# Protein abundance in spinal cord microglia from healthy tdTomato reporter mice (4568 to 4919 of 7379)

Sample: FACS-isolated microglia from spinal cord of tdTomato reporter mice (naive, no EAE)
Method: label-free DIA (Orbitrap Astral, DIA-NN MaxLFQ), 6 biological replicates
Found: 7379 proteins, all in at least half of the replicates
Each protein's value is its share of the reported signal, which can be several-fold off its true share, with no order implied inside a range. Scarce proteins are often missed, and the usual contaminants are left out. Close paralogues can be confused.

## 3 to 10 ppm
Abca1 (Phospholipid-transporting ATPase ABCA1)
Abcb10 (ATP-binding cassette sub-family B member 10, mitochondrial)
Abcc4 (ATP-binding cassette sub-family C member 4)
Acox1 (Peroxisomal acyl-coenzyme A oxidase 1)
Acsbg1 (Long-chain-fatty-acid--CoA ligase ACSBG1)
Aftph (Aftiphilin)
Agap2 (Arf-GAP with GTPase, ANK repeat and PH domain-containing protein 2)
Agmo (Alkylglycerol monooxygenase)
Ago3 (Protein argonaute-3)
Aifm2 (Ferroptosis suppressor protein 1)
Alad (Delta-aminolevulinic acid dehydratase)
Aldh1b1 (Aldehyde dehydrogenase X, mitochondrial)
Alg13 (UDP-N-acetylglucosamine transferase subunit ALG13)
Alg8 (Dolichyl pyrophosphate Glc1Man9GlcNAc2 alpha-1,3-glucosyltransferase)
Alox15 (Polyunsaturated fatty acid lipoxygenase ALOX15)
Ammecr1l (AMMECR1-like protein)
Ankmy2 (Ankyrin repeat and MYND domain-containing protein 2)
Anks1a (Ankyrin repeat and SAM domain-containing protein 1A)
Ap5m1 (AP-5 complex subunit mu-1)
Ap5s1 (AP-5 complex subunit sigma-1)
Arfrp1 (ADP-ribosylation factor-related protein 1)
Arhgef10l (Rho guanine nucleotide exchange factor 10-like protein)
Ark2n (Protein ARK2N)
Asns (Asparagine synthetase [glutamine-hydrolyzing])
Aspscr1 (Tether containing UBX domain for GLUT4)
Atf7ip (Activating transcription factor 7-interacting protein 1)
Atp2b2 (Plasma membrane calcium-transporting ATPase 2)
Avl9 (Late secretory pathway protein AVL9 homolog)
Bcan (Brevican core protein)
Bloc1s4 (Biogenesis of lysosome-related organelles complex 1 subunit 4)
Bltp1 (Bridge-like lipid transfer protein family member 1)
Bnip3l (BCL2/adenovirus E1B 19 kDa protein-interacting protein 3-like)
Bola1 (BolA-like protein 1)
Brd7 (Bromodomain-containing protein 7)
Brms1l (Breast cancer metastasis-suppressor 1-like protein)
Cadps (Calcium-dependent secretion activator 1)
Calb2 (Calretinin)
Calcrl (Calcitonin gene-related peptide type 1 receptor)
Capn3 (Calpain-3)
Casp4 (Caspase-4)
Cblb (E3 ubiquitin-protein ligase CBL-B)
Cbln4 (Cerebellin-4)
Ccdc43 (Coiled-coil domain-containing protein 43)
Ccdc86 (Coiled-coil domain-containing protein 86)
Ccnh (Cyclin-H)
Cd1d1 (Antigen-presenting glycoprotein CD1d1)
Cd86 (T-lymphocyte activation antigen CD86)
Cdk2 (Cyclin-dependent kinase 2)
Cep152 (Centrosomal protein of 152 kDa)
Cggbp1 (CGG triplet repeat-binding protein 1)
Champ1 (Chromosome alignment-maintaining phosphoprotein 1)
Chd9 (Chromodomain-helicase-DNA-binding protein 9)
Chst14 (Carbohydrate sulfotransferase 14)
Cln3 (Battenin)
Cmip (C-Maf-inducing protein)
Cmtm3 (CKLF-like MARVEL transmembrane domain-containing protein 3)
Coq5 (2-methoxy-6-polyprenyl-1,4-benzoquinol methylase, mitochondrial)
Coq6 (Ubiquinone biosynthesis monooxygenase COQ6, mitochondrial)
Coq8a (Atypical kinase COQ8A, mitochondrial)
Cpne2 (Copine-2)
Crebbp (Histone lysine acetyltransferase CREBBP)
Csnk1e (Casein kinase I isoform epsilon)
Ctps1 (CTP synthase 1)
Cyth1 (Cytohesin-1)
Daam1 (Disheveled-associated activator of morphogenesis 1)
Dapp1 (Dual adapter for phosphotyrosine and 3-phosphotyrosine and 3-phosphoinositide)
Dcaf1 (DDB1- and CUL4-associated factor 1)
Dcun1d5 (DCN1-like protein 5)
Ddx49 (Probable ATP-dependent RNA helicase DDX49)
Dennd4c (DENN domain-containing protein 4C)
Derpc (Decreased expression in renal and prostate cancer protein)
Dhx36 (ATP-dependent DNA/RNA helicase DHX36)
Diaph3 (Protein diaphanous homolog 3)
Dipk2a (Divergent protein kinase domain 2A)
Dis3l (DIS3-like exonuclease 1)
Dnajb1 (DnaJ homolog subfamily B member 1)
Dok3 (Docking protein 3)
Dop1b (Protein DOP1B)
Dtymk (Thymidylate kinase)
Dusp12 (Dual specificity protein phosphatase 12)
Dxo (Decapping and exoribonuclease protein)
Ebag9 (Receptor-binding cancer antigen expressed on SiSo cells)
Echdc2 (Enoyl-CoA hydratase domain-containing protein 2, mitochondrial)
Edem1 (ER degradation-enhancing alpha-mannosidase-like protein 1)
Efr3a (Protein EFR3 homolog A)
Eif4e2 (Eukaryotic translation initiation factor 4E type 2)
Enpp6 (Glycerophosphocholine cholinephosphodiesterase ENPP6)
Eps8 (Epidermal growth factor receptor kinase substrate 8)
Ercc1 (DNA excision repair protein ERCC-1)
Ercc2 (General transcription and DNA repair factor IIH helicase subunit XPD)
Fahd2a (Oxaloacetate tautomerase Fahd2a, mitochondrial)
Fam120c (Constitutive coactivator of PPAR-gamma-like protein 2)
Fam151b (Protein FAM151B)
Fam234b (Protein FAM234B)
Fam98a (Protein FAM98A)
Fastkd2 (FAST kinase domain-containing protein 2, mitochondrial)
Fbxo28 (F-box only protein 28)
Fibp (Acidic fibroblast growth factor intracellular-binding protein)
Flnb (Filamin-B)
Fyn (Tyrosine-protein kinase Fyn)
Gab2 (GRB2-associated-binding protein 2)
Galnt3 (Polypeptide N-acetylgalactosaminyltransferase 3)
Gamt (Guanidinoacetate N-methyltransferase)
Ggh (Gamma-glutamyl hydrolase)
Gle1 (mRNA export factor GLE1)
Glt8d1 (Glycosyltransferase 8 domain-containing protein 1)
Gna14 (Guanine nucleotide-binding protein subunit alpha-14)
Gnb5 (Guanine nucleotide-binding protein subunit beta-5)
Golph3l (Golgi phosphoprotein 3-like)
Hapln2 (Hyaluronan and proteoglycan link protein 2)
Hax1 (HCLS1-associated protein X-1)
Hbs1l (HBS1-like protein)
Heatr6 (HEAT repeat-containing protein 6)
Hectd3 (E3 ubiquitin-protein ligase HECTD3)
Higd1a (HIG1 domain family member 1A, mitochondrial)
Hpgd (15-hydroxyprostaglandin dehydrogenase [NAD(+)])
Hps3 (BLOC-2 complex member HPS3)
Hps4 (BLOC-3 complex member HPS4)
Hypk (Huntingtin-interacting protein K)
Iap (IgE-binding protein)
Idua (Alpha-L-iduronidase)
Ifi35 (Interferon-induced 35 kDa protein homolog)
Igf2r (Cation-independent mannose-6-phosphate receptor)
Ilrun (Protein ILRUN)
Inf2 (Inverted formin-2)
Ing5 (Inhibitor of growth protein 5)
Inpp4b (Type II inositol 3,4-bisphosphate 4-phosphatase)
Ints14 (Integrator complex subunit 14)
Ireb2 (Iron-responsive element-binding protein 2)
Isoc2b (Isochorismatase domain-containing protein 2B)
Itprid2 (Protein ITPRID2)
Jak2 (Tyrosine-protein kinase JAK2)
Jtb (Protein JTB)
Kat5 (Histone acetyltransferase KAT5)
Katnb1 (Katanin p80 WD40 repeat-containing subunit B1)
Kcmf1 (E3 ubiquitin-protein ligase KCMF1)
Kctd10 (BTB/POZ domain-containing adapter for CUL3-mediated RhoA degradation protein 3)
Kdelr2 (ER lumen protein-retaining receptor 2)
Kgd4 (Alpha-ketoglutarate dehydrogenase component 4)
Kiaa0319l (Dyslexia-associated protein KIAA0319-like protein)
Kin (DNA/RNA-binding protein KIN17)
Klc2 (Kinesin light chain 2)
Kmt2c (Histone-lysine N-methyltransferase 2C)
Krt18 (Keratin, type I cytoskeletal 18)
Leprot (Leptin receptor gene-related protein)
Lgi1 (Leucine-rich glioma-inactivated protein 1)
Lgi3 (Leucine-rich repeat LGI family member 3)
Lrch4 (Leucine-rich repeat and calponin homology domain-containing protein 4)
Lrmda (Leucine-rich melanocyte differentiation-associated protein)
Lrrc58 (Leucine-rich repeat-containing protein 58)
LRWD1 (Leucine-rich repeat and WD repeat-containing protein 1)
Lyar (Cell growth-regulating nucleolar protein)
Malt1 (Mucosa-associated lymphoid tissue lymphoma translocation protein 1 homolog)
Map3k5 (Mitogen-activated protein kinase kinase kinase 5)
Map4k5 (Mitogen-activated protein kinase kinase kinase kinase 5)
Mapkap1 (Target of rapamycin complex 2 subunit MAPKAP1)
Mecr (Enoyl-[acyl-carrier-protein] reductase, mitochondrial)
Mettl13 (eEF1A lysine and N-terminal methyltransferase)
Mettl26 (Methyltransferase-like 26)
Mib1 (E3 ubiquitin-protein ligase MIB1)
Mkln1 (Muskelin)
Mlst8 (Target of rapamycin complex subunit LST8)
Mocs3 (Adenylyltransferase and sulfurtransferase MOCS3)
Mon1a (Vacuolar fusion protein MON1 homolog A)
Mrpl10 (Large ribosomal subunit protein uL10m)
Mrpl13 (Large ribosomal subunit protein uL13m)
Mrpl3 (Large ribosomal subunit protein uL3m)
Mrpl41 (Large ribosomal subunit protein mL41)
Mrps10 (Small ribosomal subunit protein uS10m)
Mrps2 (Small ribosomal subunit protein uS2m)
Mrps28 (Small ribosomal subunit protein bS1m)
Mrps31 (Small ribosomal subunit protein mS31)
Mrps9 (Small ribosomal subunit protein uS9m)
Mtatp8 (ATP synthase F(0) complex subunit 8)
Mthfr (Methylenetetrahydrofolate reductase (NADPH))
Mtmr1 (Phosphatidylinositol-3-phosphate phosphatase MTMR1)
N4bp1 (NEDD4-binding protein 1)
Naa20 (N-alpha-acetyltransferase 20)
Naa30 (N-alpha-acetyltransferase 30)
Nbeal2 (Neurobeachin-like protein 2)
Ndst2 (Bifunctional heparan sulfate N-deacetylase/N-sulfotransferase 2)
Ndufaf2 (NADH dehydrogenase [ubiquinone] 1 alpha subcomplex assembly factor 2)
Ndufb7 (NADH dehydrogenase [ubiquinone] 1 beta subcomplex subunit 7)
Nedd1 (Protein NEDD1)
Nedd4l (E3 ubiquitin-protein ligase NEDD4-like)
Nelfe (Negative elongation factor E)
Nfam1 (NFAT activation molecule 1)
Nfasc (Neurofascin)
Nfatc2ip (NFATC2-interacting protein)
Nfia (Nuclear factor 1 A-type)
Nkrf (NF-kappa-B-repressing factor)
Nlrp3 (NACHT, LRR and PYD domains-containing protein 3)
Noc4l (Nucleolar complex protein 4 homolog)
Nsd3 (Histone-lysine N-methyltransferase NSD3)
Nsun5 (28S rRNA (cytosine-C(5))-methyltransferase)
Ntan1 (Protein N-terminal asparagine amidohydrolase)
Nxt2 (NTF2-related export protein 2)
Pak1 (Serine/threonine-protein kinase PAK 1)
Palm (Paralemmin-1)
Pan3 (PAN2-PAN3 deadenylation complex subunit Pan3)
Pank4 (4'-phosphopantetheine phosphatase)
Papss2 (Bifunctional 3'-phosphoadenosine 5'-phosphosulfate synthase 2)
Parl (Presenilin-associated rhomboid-like protein, mitochondrial)
Parp10 (Protein mono-ADP-ribosyltransferase PARP10)
Pcbd2 (Pterin-4-alpha-carbinolamine dehydratase 2)
Pdp2 ([Pyruvate dehydrogenase [acetyl-transferring]]-phosphatase 2, mitochondrial)
Pdzd8 (PDZ domain-containing protein 8)
Pex5 (Peroxisomal targeting signal 1 receptor)
Phaf1 (Phagosome assembly factor 1)
Phf10 (PHD finger protein 10)
Phrf1 (PHD and RING finger domain-containing protein 1)
Pik3cb (Phosphatidylinositol 4,5-bisphosphate 3-kinase catalytic subunit beta isoform)
Pls3 (Plastin-3)
Pnpla2 (Patatin-like phospholipase domain-containing protein 2)
Pnpo (Pyridoxine-5'-phosphate oxidase)
Pogk (Pogo transposable element with KRAB domain)
Poll (DNA polymerase lambda)
Polr3d (DNA-directed RNA polymerase III subunit RPC4)
Pop4 (Ribonuclease P protein subunit p29)
Ppat (Amidophosphoribosyltransferase)
Ppp1r12c (Protein phosphatase 1 regulatory subunit 12C)
Ppp3r1 (Calcineurin subunit B type 1)
Prkra (Interferon-inducible double-stranded RNA-dependent protein kinase activator A)
Prkrip1 (PRKR-interacting protein 1)
Prmt3 (Protein arginine N-methyltransferase 3)
Prodh (Proline dehydrogenase 1, mitochondrial)
Psd4 (PH and SEC7 domain-containing protein 4)
Psme3ip1 (PSME3-interacting protein)
Ptdss2 (Phosphatidylserine synthase 2)
Ptrhd1 (Putative peptidyl-tRNA hydrolase PTRHD1)
Pwwp2a (PWWP domain-containing protein 2A)
Pym1 (Partner of Y14 and mago)
Q8K039 (Uncharacterized protein KIAA1143 homolog)
Q8VE95 (UPF0598 protein C8orf82 homolog)
Q9CWU4 (UPF0690 protein C1orf52 homolog)
Q9D9H8 (Mitochondrial protein C2orf69 homolog)
Ralgapa1 (Ral GTPase-activating protein subunit alpha-1)
Rbm12b2 (RNA-binding protein 12B-B)
Rbm4 (RNA-binding protein 4)
Rdh10 (Retinol dehydrogenase 10)
Rfk (Riboflavin kinase)
Rimoc1 (RAB7A-interacting MON1-CCZ1 complex subunit 1)
Rin2 (Ras and Rab interactor 2)
Ring1 (E3 ubiquitin-protein ligase RING1)
Riok3 (Serine/threonine-protein kinase RIO3)
Rnf170 (E3 ubiquitin-protein ligase RNF170)
Rnf31 (E3 ubiquitin-protein ligase RNF31)
rp9 (Retinitis pigmentosa 9 protein homolog)
Rpia (Ribose-5-phosphate isomerase)
Rpp38 (Ribonuclease P protein subunit p38)
Rps6kb2 (Ribosomal protein S6 kinase beta-2)
Rrp8 (Ribosomal RNA-processing protein 8)
Rufy2 (RUN and FYVE domain-containing protein 2)
Samd9l (Sterile alpha motif domain-containing protein 9-like)
Sash1 (SAM and SH3 domain-containing protein 1)
Sbf2 (Myotubularin-related protein 13)
Sbno2 (Protein strawberry notch homolog 2)
Sco1 (Protein SCO1 homolog, mitochondrial)
Sde2 (Splicing regulator SDE2)
Selenos (Selenoprotein S)
Senp6 (Sentrin-specific protease 6)
Sgta (Small glutamine-rich tetratricopeptide repeat-containing protein alpha)
Sh3gl1 (Endophilin-A2)
Sik3 (Serine/threonine-protein kinase SIK3)
Sil1 (Nucleotide exchange factor SIL1)
Sirt6 (NAD-dependent protein deacylase sirtuin-6)
Sirt7 (NAD-dependent protein deacetylase sirtuin-7)
Slc15a3 (Solute carrier family 15 member 3)
Slc25a33 (Solute carrier family 25 member 33)
Slc25a35 (Solute carrier family 25 member 35)
Slc25a36 (Solute carrier family 25 member 36)
Slc30a5 (Proton-coupled zinc antiporter SLC30A5)
Slc35a1 (CMP-sialic acid transporter)
Slc35a3 (UDP-N-acetylglucosamine transporter)
Slc46a1 (Proton-coupled folate transporter)
Slc9a8 (Sodium/hydrogen exchanger 8)
Smndc1 (Survival of motor neuron-related-splicing factor 30)
Smox (Spermine oxidase)
Snap47 (Synaptosomal-associated protein 47)
Snx13 (Sorting nexin-13)
Snx14 (Sorting nexin-14)
Snx29 (Sorting nexin-29)
Sparcl1 (SPARC-like protein 1)
Ssbp2 (Single-stranded DNA-binding protein 2)
Ssh1 (Protein phosphatase Slingshot homolog 1)
Ssh3 (Protein phosphatase Slingshot homolog 3)
St6galnac4 (Alpha-N-acetyl-neuraminyl-2,3-beta-galactosyl-1,3-N-acetyl-galactosaminide alpha-2,6-sialyltransferase)
Stam2 (Signal transducing adapter molecule 2)
Steep1 (STING ER exit protein)
Stk38l (Serine/threonine-protein kinase 38-like)
Stub1 (E3 ubiquitin-protein ligase CHIP)
Sumf1 (Formylglycine-generating enzyme)
Syap1 (Synapse-associated protein 1)
Syngr3 (Synaptogyrin-3)
Taf1 (Transcription initiation factor TFIID subunit 1)
Tbc1d1 (TBC1 domain family member 1)
Tbc1d8 (TBC1 domain family member 8)
Tec (Tyrosine-protein kinase Tec)
Tep1 (Telomerase protein component 1)
Tfcp2 (Alpha-globin transcription factor CP2)
Thap11 (THAP domain-containing protein 11)
Thbs1 (Thrombospondin-1)
Thnsl2 (Threonine synthase-like 2)
Tigar (Fructose-2,6-bisphosphatase TIGAR)
Timm21 (Mitochondrial import inner membrane translocase subunit Tim21)
Timm22 (Mitochondrial import inner membrane translocase subunit Tim22)
Tm7sf3 (Transmembrane 7 superfamily member 3)
Tmed1 (Transmembrane emp24 domain-containing protein 1)
Tmem176b (Transmembrane protein 176B)
Tmem268 (Transmembrane protein 268)
Tmem68 (DGAT1/2-independent enzyme synthesizing storage lipids)
Tmub1 (Transmembrane and ubiquitin-like domain-containing protein 1)
Tnpo2 (Transportin-2)
Tollip (Toll-interacting protein)
Tomm6 (Mitochondrial import receptor subunit TOM6 homolog)
Top2a (DNA topoisomerase 2-alpha)
Tpm2 (Tropomyosin beta chain)
Tppp3 (Tubulin polymerization-promoting protein family member 3)
Trim21 (E3 ubiquitin-protein ligase TRIM21)
Trim24 (Transcription intermediary factor 1-alpha)
Trpm2 (Transient receptor potential cation channel subfamily M member 2)
Tsc2 (Tuberin)
Tsen2 (tRNA-splicing endonuclease subunit Sen2)
Ubac2 (Ubiquitin-associated domain-containing protein 2)
Ubfd1 (Ubiquitin domain-containing protein UBFD1)
Ubqln1 (Ubiquilin-1)
Uqcc1 (Ubiquinol-cytochrome c reductase complex assembly factor 1)
Urb1 (Nucleolar pre-ribosomal-associated protein 1)
Usf1 (Upstream stimulatory factor 1)
Usp12 (Ubiquitin carboxyl-terminal hydrolase 12)
Usp16 (Ubiquitin carboxyl-terminal hydrolase 16)
Utp11 (Probable U3 small nucleolar RNA-associated protein 11)
Vamp1 (Vesicle-associated membrane protein 1)
Vbp1 (Prefoldin subunit 3)
Vma12 (Vacuolar ATPase assembly protein VMA12)
Vps13b (Intermembrane lipid transfer protein VPS13B)
Vps54 (Vacuolar protein sorting-associated protein 54)
Vps72 (Vacuolar protein sorting-associated protein 72 homolog)
Wars2 (Tryptophan--tRNA ligase, mitochondrial)
Wdr13 (WD repeat-containing protein 13)
Wdr83 (WD repeat domain-containing protein 83)
Wdr89 (WD repeat-containing protein 89)
Wipf1 (WAS/WASL-interacting protein family member 1)
Wipi2 (WD repeat domain phosphoinositide-interacting protein 2)
Zcchc8 (Zinc finger CCHC domain-containing protein 8)
Zfhx3 (Zinc finger homeobox protein 3)
Zfp91 (E3 ubiquitin-protein ligase ZFP91)
Zmat2 (Zinc finger matrin-type protein 2)
Znf280d (Zinc finger protein 280D)
Znf622 (Cytoplasmic 60S subunit biogenesis factor ZNF622)
Zpr1 (Zinc finger protein ZPR1)
Zscan26 (Zinc finger and SCAN domain-containing protein 26)